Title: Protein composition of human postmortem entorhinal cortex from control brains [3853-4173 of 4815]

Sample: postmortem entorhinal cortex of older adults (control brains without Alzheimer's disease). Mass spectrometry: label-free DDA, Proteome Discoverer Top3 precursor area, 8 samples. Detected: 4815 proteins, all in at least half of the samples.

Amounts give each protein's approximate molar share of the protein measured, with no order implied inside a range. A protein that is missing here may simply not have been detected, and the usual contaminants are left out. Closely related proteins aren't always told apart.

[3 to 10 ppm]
symbol,accession,protein_name
AADAT,Q8N5Z0,"Kynurenine/alpha-aminoadipate aminotransferase, mitochondrial"
AASS,Q9UDR5,"Alpha-aminoadipic semialdehyde synthase, mitochondrial"
ABCB1,P08183,ATP-dependent translocase ABCB1
ABCC4,O15439,ATP-binding cassette sub-family C member 4
ABHD6,Q9BV23,Monoacylglycerol lipase ABHD6
ACAP3,Q96P50,"Arf-GAP with coiled-coil, ANK repeat and PH domain-containing protein 3"
ACBD6,Q9BR61,Acyl-CoA-binding domain-containing protein 6
ACSF2,Q96CM8,"Medium-chain acyl-CoA ligase ACSF2, mitochondrial"
ACTL6B,O94805,Actin-like protein 6B
ADI1,Q9BV57,Acireductone dioxygenase
ADRA2A,P08913,Alpha-2A adrenergic receptor
AGO3,Q9H9G7,Protein argonaute-3
AIF1L,Q9BQI0,Allograft inflammatory factor 1-like
AKAP8L,Q9ULX6,A-kinase anchor protein 8-like
ALG5,Q9Y673,Dolichyl-phosphate beta-glucosyltransferase
ALKBH5,Q6P6C2,RNA demethylase ALKBH5
AMBP,P02760,Protein AMBP
ANP32E,Q9BTT0,Acidic leucine-rich nuclear phosphoprotein 32 family member E
APOA4,P06727,Apolipoprotein A-IV
ARFIP1,P53367,Arfaptin-1
ARHGEF10,O15013,Rho guanine nucleotide exchange factor 10
ARHGEF10L,Q9HCE6,Rho guanine nucleotide exchange factor 10-like protein
ARRB2,P32121,Beta-arrestin-2
ASIC1,P78348,Acid-sensing ion channel 1
ASNS,P08243,Asparagine synthetase [glutamine-hydrolyzing]
ATG13,O75143,Autophagy-related protein 13
ATPAF2,Q8N5M1,ATP synthase mitochondrial F1 complex assembly factor 2
BAG2,O95816,BAG family molecular chaperone regulator 2
BCAS2,O75934,Pre-mRNA-splicing factor SPF27
BEGAIN,Q9BUH8,Brain-enriched guanylate kinase-associated protein
BLTP1,Q2LD37,Bridge-like lipid transfer protein family member 1
BLTP3A,Q6BDS2,Bridge-like lipid transfer protein family member 3A
BORCS6,Q96GS4,BLOC-1-related complex subunit 6
BTBD17,A6NE02,BTB/POZ domain-containing protein 17
C9,P02748,Complement component C9
C9orf40,Q8IXQ3,Uncharacterized protein C9orf40
CBFB,Q13951,Core-binding factor subunit beta
CCAR1,Q8IX12,Cell division cycle and apoptosis regulator protein 1
CCDC50,Q8IVM0,Coiled-coil domain-containing protein 50
CCDC90B,Q9GZT6,"Coiled-coil domain-containing protein 90B, mitochondrial"
CDH20,Q9HBT6,Cadherin-20
CDK16,Q00536,Cyclin-dependent kinase 16
CFAP410,O43822,Cilia- and flagella-associated protein 410
CFB,P00751,Complement factor B
CHTOP,Q9Y3Y2,Chromatin target of PRMT1 protein
CIB1,Q99828,Calcium and integrin-binding protein 1
CLASP1,Q7Z460,CLIP-associating protein 1
CLSTN3,Q9BQT9,Calsyntenin-3
CMIP,Q8IY22,C-Maf-inducing protein
CNOT3,O75175,CCR4-NOT transcription complex subunit 3
CNOT4,O95628,CCR4-NOT transcription complex subunit 4
COMMD3,Q9UBI1,COMM domain-containing protein 3
COMMD4,Q9H0A8,COMM domain-containing protein 4
COMMD9,Q9P000,COMM domain-containing protein 9
CPD,O75976,Carboxypeptidase D
CRACD,Q6ZU35,Capping protein-inhibiting regulator of actin dynamics
CROCC,Q5TZA2,Rootletin
CSK,P41240,Tyrosine-protein kinase CSK
CSTF2,P33240,Cleavage stimulation factor subunit 2
CTIF,O43310,CBP80/20-dependent translation initiation factor
CTTNBP2,Q8WZ74,Cortactin-binding protein 2
CYBA,P13498,Cytochrome b-245 light chain
CYP4F11,Q9HBI6,Cytochrome P450 4F11
CYP4X1,Q8N118,Cytochrome P450 4X1
DCAF7,P61962,DDB1- and CUL4-associated factor 7
DCUN1D3,Q8IWE4,DCN1-like protein 3
DDX3Y,O15523,ATP-dependent RNA helicase DDX3Y
DENND10P1,Q6NSW5,Putative DENN domain-containing protein 10 B
DHCR24,Q15392,Delta(24)-sterol reductase
DMXL1,Q9Y485,DmX-like protein 1
DOCK10,Q96BY6,Dedicator of cytokinesis protein 10
DPP9,Q86TI2,Dipeptidyl peptidase 9
DTX3,Q8N9I9,Probable E3 ubiquitin-protein ligase DTX3
DTYMK,P23919,Thymidylate kinase
EBAG9,O00559,Receptor-binding cancer antigen expressed on SiSo cells
ECSIT,Q9BQ95,"Evolutionarily conserved signaling intermediate in Toll pathway, mitochondrial"
EFR3A,Q14156,Protein EFR3 homolog A
ELAVL4,P26378,ELAV-like protein 4
ELFN2,Q5R3F8,Protein phosphatase 1 regulatory subunit 29
EMC6,Q9BV81,ER membrane protein complex subunit 6
EML6,Q6ZMW3,Echinoderm microtubule-associated protein-like 6
EPB41,P11171,Protein 4.1
EPHA5,P54756,Ephrin type-A receptor 5
ERBIN,Q96RT1,Erbin
ERGIC3,Q9Y282,Endoplasmic reticulum-Golgi intermediate compartment protein 3
F2,P00734,Prothrombin
FAM136A,Q96C01,Protein FAM136A
FAM234B,A2RU67,Protein FAM234B
FAM50A,Q14320,Protein FAM50A
FAM89B,Q8N5H3,Leucine repeat adapter protein 25
FAM91A1,Q658Y4,Protein FAM91A1
FERMT2,Q96AC1,Fermitin family homolog 2
FGFR3,P22607,Fibroblast growth factor receptor 3
FOCAD,Q5VW36,Focadhesin
GAB2,Q9UQC2,GRB2-associated-binding protein 2
GALM,Q96C23,Galactose mutarotase
GALT,P07902,Galactose-1-phosphate uridylyltransferase
GAS2L1,Q99501,GAS2-like protein 1
GEMIN5,Q8TEQ6,Gem-associated protein 5
GGT5,P36269,Glutathione hydrolase 5 proenzyme
GLDC,P23378,"Glycine dehydrogenase (decarboxylating), mitochondrial"
GLTP,Q9NZD2,Glycolipid transfer protein
GOLGA5,Q8TBA6,Golgin subfamily A member 5
GOLM2,Q6P4E1,Protein GOLM2
GPAA1,O43292,GPI-anchor transamidase component GPAA1
GPRASP2,Q96D09,G-protein coupled receptor-associated sorting protein 2
GPRIN3,Q6ZVF9,G protein-regulated inducer of neurite outgrowth 3
GPT2,Q8TD30,Alanine aminotransferase 2
GRIK2,Q13002,"Glutamate receptor ionotropic, kainate 2"
GSPT1,P15170,Eukaryotic peptide chain release factor GTP-binding subunit ERF3A
GSPT2,Q8IYD1,Eukaryotic peptide chain release factor GTP-binding subunit ERF3B
HACE1,Q8IYU2,E3 ubiquitin-protein ligase HACE1
HBS1L,Q9Y450,HBS1-like protein
HCFC1,P51610,Host cell factor 1
HCN4,Q9Y3Q4,Potassium/sodium hyperpolarization-activated cyclic nucleotide-gated channel 4
HSD17B7,P56937,3-keto-steroid reductase/17-beta-hydroxysteroid dehydrogenase 7
ICA1L,Q8NDH6,Islet cell autoantigen 1-like protein
IFIT1,P09914,Antiviral innate immune response effector IFIT1
IGF1R,P08069,Insulin-like growth factor 1 receptor
IGKV3-20,P01619,Immunoglobulin kappa variable 3-20
IGSF11,Q5DX21,Immunoglobulin superfamily member 11
IK,Q13123,Protein Red
INPP4A,Q96PE3,Inositol polyphosphate-4-phosphatase type I A
IPO11,Q9UI26,Importin-11
ITGAM,P11215,Integrin alpha-M
ITIH5,Q86UX2,Inter-alpha-trypsin inhibitor heavy chain H5
JAKMIP1,Q96N16,Janus kinase and microtubule-interacting protein 1
JOSD2,Q8TAC2,Josephin-2
KAZN,Q674X7,Kazrin
KCNA6,P17658,Potassium voltage-gated channel subfamily A member 6
KCNH1,O95259,Voltage-gated delayed rectifier potassium channel KCNH1
KCNJ6,P48051,G protein-activated inward rectifier potassium channel 2
KIAA1671,Q9BY89,Uncharacterized protein KIAA1671
KNG1,P01042,Kininogen-1
KSR1,Q8IVT5,Kinase suppressor of Ras 1
LARP6,Q9BRS8,La-related protein 6
LEMD3,Q9Y2U8,Inner nuclear membrane protein Man1
LIN7B,Q9HAP6,Protein lin-7 homolog B
LMAN2L,Q9H0V9,VIP36-like protein
LRATD2,Q96KN1,Protein LRATD2
LRRC20,Q8TCA0,Leucine-rich repeat-containing protein 20
LRRTM2,O43300,Leucine-rich repeat transmembrane neuronal protein 2
LSM1,O15116,U6 snRNA-associated Sm-like protein LSm1
MAGED4,Q96JG8,Melanoma-associated antigen D4
MAGI3,Q5TCQ9,"Membrane-associated guanylate kinase, WW and PDZ domain-containing protein 3"
MAGT1,Q9H0U3,Dolichyl-diphosphooligosaccharide--protein glycosyltransferase subunit MAGT1
MANF,P55145,Mesencephalic astrocyte-derived neurotrophic factor
MAP4K3,Q8IVH8,Mitogen-activated protein kinase kinase kinase kinase 3
MAPK11,Q15759,Mitogen-activated protein kinase 11
MARS2,Q96GW9,"Methionine--tRNA ligase, mitochondrial"
MBLAC1,A4D2B0,Metallo-beta-lactamase domain-containing protein 1
MBOAT2,Q6ZWT7,Membrane-bound glycerophospholipid O-acyltransferase 2
MCUR1,Q96AQ8,Mitochondrial calcium uniporter regulator 1
MDK,P21741,Midkine
MEF2A,Q02078,Myocyte-specific enhancer factor 2A
MIA2,Q96PC5,Melanoma inhibitory activity protein 2
MIX23,Q4VC31,Protein MIX23
MKRN2,Q9H000,E3 ubiquitin-protein ligase makorin-2
MOB3A,Q96BX8,MOB kinase activator 3A
MOCS2,O96007,Molybdopterin synthase catalytic subunit
MPZ,P25189,Myelin protein P0
MRM3,Q9HC36,"rRNA methyltransferase 3, mitochondrial"
MRPL11,Q9Y3B7,Large ribosomal subunit protein uL11m
MRPL15,Q9P015,Large ribosomal subunit protein uL15m
MRPL16,Q9NX20,Large ribosomal subunit protein uL16m
MRPL2,Q5T653,Large ribosomal subunit protein uL2m
MRPL20,Q9BYC9,Large ribosomal subunit protein bL20m
MRPL21,Q7Z2W9,Large ribosomal subunit protein bL21m
MRPL43,Q8N983,Large ribosomal subunit protein mL43
MRPL46,Q9H2W6,Large ribosomal subunit protein mL46
MRPL47,Q9HD33,Large ribosomal subunit protein uL29m
MRPS12,O15235,Small ribosomal subunit protein uS12m
MRPS14,O60783,Small ribosomal subunit protein uS14m
MRPS16,Q9Y3D3,Small ribosomal subunit protein bS16m
MRPS31,Q92665,Small ribosomal subunit protein mS31
MRPS6,P82932,Small ribosomal subunit protein bS6m
MTHFD1L,Q6UB35,"Monofunctional C1-tetrahydrofolate synthase, mitochondrial"
MXRA7,P84157,Matrix-remodeling-associated protein 7
NCBP2,P52298,Nuclear cap-binding protein subunit 2
NDRG4,Q9ULP0,Protein NDRG4
NDUFAF6,Q330K2,"NADH dehydrogenase (ubiquinone) complex I, assembly factor 6"
NDUFAF7,Q7L592,"Protein arginine methyltransferase NDUFAF7, mitochondrial"
NEXN,Q0ZGT2,Nexilin
NHLRC2,Q8NBF2,NHL repeat-containing protein 2
NIBAN2,Q96TA1,Protein Niban 2
NRP2,O60462,Neuropilin-2
NRSN1,Q8IZ57,Neurensin-1
NSDHL,Q15738,"Sterol-4-alpha-carboxylate 3-dehydrogenase, decarboxylating"
NTMT1,Q9BV86,N-terminal Xaa-Pro-Lys N-methyltransferase 1
NTNG1,Q9Y2I2,Netrin-G1
NUDT18,Q6ZVK8,8-oxo-dGDP phosphatase NUDT18
NUP133,Q8WUM0,Nuclear pore complex protein Nup133
NUP35,Q8NFH5,Nucleoporin NUP35
NUP98,P52948,Nuclear pore complex protein Nup98-Nup96
NXF1,Q9UBU9,Nuclear RNA export factor 1
OGFRL1,Q5TC84,Opioid growth factor receptor-like protein 1
OSBPL9,Q96SU4,Oxysterol-binding protein-related protein 9
PABPC1L2A,Q5JQF8,Polyadenylate-binding protein 1-like 2
PALS1,Q8N3R9,Protein PALS1
PAPSS1,O43252,Bifunctional 3'-phosphoadenosine 5'-phosphosulfate synthase 1
PARVA,Q9NVD7,Alpha-parvin
PCYT1A,P49585,Choline-phosphate cytidylyltransferase A
PDLIM4,P50479,PDZ and LIM domain protein 4
PGS1,Q32NB8,"CDP-diacylglycerol--glycerol-3-phosphate 3-phosphatidyltransferase, mitochondrial"
PIK3CA,P42336,"Phosphatidylinositol 4,5-bisphosphate 3-kinase catalytic subunit alpha isoform"
PIPOX,Q9P0Z9,Peroxisomal sarcosine oxidase
PITPNB,P48739,Phosphatidylinositol transfer protein beta isoform
PKN1,Q16512,Serine/threonine-protein kinase N1
PLEKHA7,Q6IQ23,Pleckstrin homology domain-containing family A member 7
PLPP2,O43688,Phospholipid phosphatase 2
PLTP,P55058,Phospholipid transfer protein
PNCK,Q6P2M8,Calcium/calmodulin-dependent protein kinase type 1B
PNMA6F,A0A0J9YX94,Paraneoplastic antigen Ma6F
POLR2K,P53803,"DNA-directed RNA polymerases I, II, and III subunit RPABC4"
PPIL3,Q9H2H8,Peptidyl-prolyl cis-trans isomerase-like 3
PPP1CA,P62136,Serine/threonine-protein phosphatase PP1-alpha catalytic subunit
PPP2R2B,Q00005,Serine/threonine-protein phosphatase 2A 55 kDa regulatory subunit B beta isoform
PPP3CC,P48454,Serine/threonine-protein phosphatase 2B catalytic subunit gamma isoform
PPP4C,P60510,Serine/threonine-protein phosphatase 4 catalytic subunit
PRICKLE2,Q7Z3G6,Prickle-like protein 2
PRKCI,P41743,Protein kinase C iota type
PRKG1,Q13976,cGMP-dependent protein kinase 1
PRP4K,Q13523,Serine/threonine-protein kinase PRP4 homolog
PRPF40A,O75400,Pre-mRNA-processing factor 40 homolog A
PRPS2,P11908,Ribose-phosphate pyrophosphokinase 2
PRR4,Q16378,Proline-rich protein 4
PSMB10,P40306,Proteasome subunit beta type-10
PTPRK,Q15262,Receptor-type tyrosine-protein phosphatase kappa
PUDP,Q08623,Pseudouridine-5'-phosphatase
PUF60,Q9UHX1,Poly(U)-binding-splicing factor PUF60
PUS1,Q9Y606,Pseudouridylate synthase 1 homolog
QPCTL,Q9NXS2,Glutaminyl-peptide cyclotransferase-like protein
RAB33B,Q9H082,Ras-related protein Rab-33B
RAB3D,O95716,Ras-related protein Rab-3D
RASA2,Q15283,Ras GTPase-activating protein 2
RCAN2,Q14206,Calcipressin-2
RECQL,P46063,ATP-dependent DNA helicase Q1
REEP6,Q96HR9,Receptor expression-enhancing protein 6
RGMA,Q96B86,Repulsive guidance molecule A
RIPOR1,Q6ZS17,Rho family-interacting cell polarization regulator 1
RMC1,Q96DM3,Regulator of MON1-CCZ1 complex
RNF114,Q9Y508,E3 ubiquitin-protein ligase RNF114
RNF121,Q9H920,E3 ubiquitin ligase RNF121
RNF34,Q969K3,E3 ubiquitin-protein ligase RNF34
RPRD1A,Q96P16,Regulation of nuclear pre-mRNA domain-containing protein 1A
RUNDC3B,Q96NL0,RUN domain-containing protein 3B
SAMD14,Q8IZD0,Sterile alpha motif domain-containing protein 14
SARDH,Q9UL12,"Sarcosine dehydrogenase, mitochondrial"
SBF2,Q86WG5,Myotubularin-related protein 13
SCN8A,Q9UQD0,Sodium channel protein type 8 subunit alpha
SEC23B,Q15437,Protein transport protein Sec23B
SELENOO,Q9BVL4,"Protein adenylyltransferase SelO, mitochondrial"
SEMA4A,Q9H3S1,Semaphorin-4A
SEPHS1,P49903,"Selenide, water dikinase 1"
SERAC1,Q96JX3,Protein SERAC1
SERP1,Q9Y6X1,Stress-associated endoplasmic reticulum protein 1
SERPINC1,P01008,Antithrombin-III
SERPINH1,P50454,Serpin H1
SFXN4,Q6P4A7,Sideroflexin-4
SH2D3C,Q8N5H7,SH2 domain-containing protein 3C
SH3GLB2,Q9NR46,Endophilin-B2
SLC14A1,Q13336,Urea transporter 1
SLC18B1,Q6NT16,MFS-type transporter SLC18B1
SLC25A40,Q8TBP6,Mitochondrial glutathione transporter SLC25A40
SLC25A42,Q86VD7,Mitochondrial coenzyme A transporter SLC25A42
SLC25A51,Q9H1U9,Mitochondrial nicotinamide adenine dinucleotide transporter SLC25A51
SLIT1,O75093,Slit homolog 1 protein
SLITRK1,Q96PX8,SLIT and NTRK-like protein 1
SMAD4,Q13485,Mothers against decapentaplegic homolog 4
SMARCE1,Q969G3,SWI/SNF-related matrix-associated actin-dependent regulator of chromatin subfamily E member 1
SMG6,Q86US8,Telomerase-binding protein EST1A
SNAPIN,O95295,SNARE-associated protein Snapin
SNRPB2,P08579,U2 small nuclear ribonucleoprotein B''
SNW1,Q13573,SNW domain-containing protein 1
SPAG7,O75391,Sperm-associated antigen 7
SPHKAP,Q2M3C7,A-kinase anchor protein SPHKAP
SQOR,Q9Y6N5,"Sulfide:quinone oxidoreductase, mitochondrial"
SREK1,Q8WXA9,Splicing regulatory glutamine/lysine-rich protein 1
STEAP2,Q8NFT2,Metalloreductase STEAP2
STX18,Q9P2W9,Syntaxin-18
SUCLG2,Q96I99,"Succinate--CoA ligase [GDP-forming] subunit beta, mitochondrial"
SUN1,O94901,SUN domain-containing protein 1
SYNPO2,Q9UMS6,Synaptopodin-2
SZRD1,Q7Z422,SUZ RNA-binding domain-containing
TACC2,O95359,Transforming acidic coiled-coil-containing protein 2
TCEAL2,Q9H3H9,Transcription elongation factor A protein-like 2
TCEAL7,Q9BRU2,Transcription elongation factor A protein-like 7
TEX264,Q9Y6I9,Testis-expressed protein 264
THTPA,Q9BU02,Thiamine-triphosphatase
TIMM10B,Q9Y5J6,Mitochondrial import inner membrane translocase subunit Tim10 B
TIMM23B,Q5SRD1,Mitochondrial import inner membrane translocase subunit Tim23B
TIMMDC1,Q9NPL8,"Complex I assembly factor TIMMDC1, mitochondrial"
TMEM165,Q9HC07,Putative divalent cation/proton antiporter TMEM165
TMEM177,Q53S58,Transmembrane protein 177
TMEM63A,O94886,Mechanosensitive cation channel TMEM63A
TMEM63C,Q9P1W3,Osmosensitive cation channel TMEM63C
TMPPE,Q6ZT21,Transmembrane protein with metallophosphoesterase domain
TNPO1,Q92973,Transportin-1
TRAF2,Q12933,TNF receptor-associated factor 2
TRAFD1,O14545,TRAF-type zinc finger domain-containing protein 1
TRHDE,Q9UKU6,Thyrotropin-releasing hormone-degrading ectoenzyme
TRIR,Q9BQ61,Telomerase RNA component interacting RNase
TUB,P50607,Tubby protein homolog
TUSC3,Q13454,Dolichyl-diphosphooligosaccharide--protein glycosyltransferase subunit TUSC3
TYRO3,Q06418,Tyrosine-protein kinase receptor TYRO3
U2SURP,O15042,U2 snRNP-associated SURP motif-containing protein
UAP1L1,Q3KQV9,UDP-N-acetylhexosamine pyrophosphorylase-like protein 1
UBAP2L,Q14157,Ubiquitin-associated protein 2-like
UBXN2B,Q14CS0,UBX domain-containing protein 2B
UFSP2,Q9NUQ7,Ufm1-specific protease 2
UNC119B,A6NIH7,Protein unc-119 homolog B
USP31,Q70CQ4,Ubiquitin carboxyl-terminal hydrolase 31
VAMP4,O75379,Vesicle-associated membrane protein 4
VASP,P50552,Vasodilator-stimulated phosphoprotein
VPS9D1,Q9Y2B5,VPS9 domain-containing protein 1
VTN,P04004,Vitronectin
WARS2,Q9UGM6,"Tryptophan--tRNA ligase, mitochondrial"
WASH2P,Q6VEQ5,WAS protein family homolog 2
YIPF6,Q96EC8,Protein YIPF6
ZPR1,O75312,Zinc finger protein ZPR1
ZW10,O43264,Centromere/kinetochore protein zw10 homolog